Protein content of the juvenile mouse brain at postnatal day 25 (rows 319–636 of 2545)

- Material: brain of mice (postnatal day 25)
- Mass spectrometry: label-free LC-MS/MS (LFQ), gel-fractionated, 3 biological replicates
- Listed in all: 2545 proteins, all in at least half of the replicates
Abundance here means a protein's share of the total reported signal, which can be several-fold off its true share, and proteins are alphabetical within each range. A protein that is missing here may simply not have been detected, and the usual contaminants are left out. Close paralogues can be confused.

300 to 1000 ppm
- Aars1
- Acadvl
- Add3
- Afg3l2
- Agl
- Aifm1
- Alb
- Ank3
- Arf1/Arf3/Arf2
- Arpc1a
- Asap1
- Atcay
- Atl1
- Atp6v1c1
- Bcas1
- Cacna2d1
- Calm1
- Cask
- Cct7
- Cdc42bpb
- Cds2
- Ckmt1
- Clasp2
- Cldn11
- Clip1
- Cntnap1
- Cntnap2
- Coro1c
- Cpne6
- Cspg5
- Cttn
- Cyfip1
- Dars1
- Dlg1
- Dlg2
- Dlg3
- Ezr
- Gad2
- Ganab
- Gda
- Gdi2
- Gnai2
- Gnb2
- Gria1
- Gria3
- Grm2
- Grm5
- Hacd3
- Hip1r
- Hnrnpk
- Htt
- Idh3a
- Igsf8
- Itsn1
- Kif1a
- Ktn1
- Lasp1
- Lgi1
- Maoa
- Maob
- Marcksl1
- Me3
- Mfn2
- Mgst3
- Mpp2
- Mthfd1
- Mthfd1l
- Mtnd1
- Myo5a
- Napb
- Ndrg2
- Nf1
- Nomo1
- Nt5dc3
- Ogt
- P4hb
- Pacs1
- Pafah1b1
- Pak1
- Pcca
- Pccb
- Pdcd6ip
- Pdha1
- Pdhb
- Pdhx
- Pfkl
- Pgm1
- Phb1
- Pip5k1c
- Pitrm1
- Plxna1
- Ppp3cb
- Prkar2b
- Prkce
- Rab10
- Rab14
- Rab3c
- Rab6a
- Rab8a
- Rac1
- Ran
- Rapgef2
- Relch
- Robo2
- Rpn1
- Rpn2
- Rrbp1
- Samm50
- Sbf1
- Scrn1
- Septin5
- Septin9
- Sh3gl2
- Sh3glb2
- Slc12a2
- Slc25a11
- Slc2a3
- Slc6a17
- Slc8a1
- Snca
- Srcin1
- Stx1a
- Stxbp5
- Suclg1
- Tln1
- Tnc
- Trio
- Tubb6
- Ube2o
- Uggt1
- Vamp2
- Vcl
- Vdac3
- Vps13c
- Wasf1
- Ywhab
- Ywhah
- Ywhaq

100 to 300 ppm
- Abi1
- Abr
- Acaca
- Aco1
- Acsf2
- Acsl1
- Actr3
- Adam22
- Adcy5
- Adcy9
- Adgrl1
- Ahnak
- Aldh18a1
- Aldh7a1
- Ap1g1
- Ap3m2
- App
- Arfgef2
- Arhgap35
- Arhgef2
- Arhgef7
- Arpc2
- Atp5pb
- Atp5pd
- Atp6v1g2
- Baiap2
- Bcan
- Bsg
- C2cd2l
- Ca2
- Cacna1e
- Cacng8
- Cadm1
- Cadm4
- Cdh2
- Cltb
- Cndp2
- Coro1b
- Crym
- Cttnbp2
- Cul3
- Dbnl
- Ddah1
- Ddb1
- Dip2b
- Dlg4
- Dnajc11
- Dnajc5
- Dst
- Dync1li1
- Eea1
- Eef1g
- Epha4
- Eprs1
- Farp1
- Fh
- Gabbr2
- Gabra1
- Gabrb3
- Gad1
- Gak
- Gatd3
- Git1
- Glg1
- Gm20425
- Gnai1
- Gphn
- Gpr37l1
- Gstm1
- Hba
- Hcn1
- Hectd4
- Hepacam
- Hnrnpu
- Hsd17b4
- Hspa2
- Huwe1
- Idh2
- Idh3g
- Inpp4a
- Ivd
- Kcnma1
- Kiaa1671
- Kif2a
- Kif5b
- Klc1
- Lap3
- Lingo1
- Lmnb2
- Lta4h
- Mapk8ip3
- Mccc1
- Me1
- Micu3
- Mog
- Mpc2
- Mtnd4
- Mtor
- Myo18a
- Nars1
- Ndufa10
- Nefh
- Nherf1
- Nrxn3
- Nup85
- Pals2
- Pde10a
- Pdia4
- Pgam1
- Phb2
- Phyhipl
- Pitpnm1
- Pld3
- Plppr4
- Plxna2
- Plxnb1
- Por
- Ppia
- Ppm1e
- Ppm1h
- Ppp2r2a
- Prdx1
- Prdx2
- Prep
- Prrt3
- Psmc2
- Psmd1
- Psmd2
- Ptk2b
- Ptpn11
- Ptpn23
- Ptpra
- Ptprs
- Rab2a
- Rab3d
- Rab3gap2
- Rasal1
- Rgs7
- Rhot1
- Rufy3
- Sacm1l
- Sars1
- Scai
- Scamp1
- Scamp5
- Sec23a
- Septin3
- Sirt2
- Slc16a1
- Slc1a4
- Slc24a2
- Slc6a7
- Slk
- Smarcc2
- Sptb
- Srgap2
- Srgap3
- Stxbp5l
- Syne1
- Tecpr1
- Tecr
- Tfrc
- Thop1
- Tppp
- Trap1
- Tspan2
- Ttc7b
- Ubqln2
- Ubr4
- Uchl1
- Ugp2
- Unc13a
- Uqcrfs1
- Vars1
- Vps13a
- Vwa8
- Wdr37
- Wdr47
- Xpnpep1
- Yars1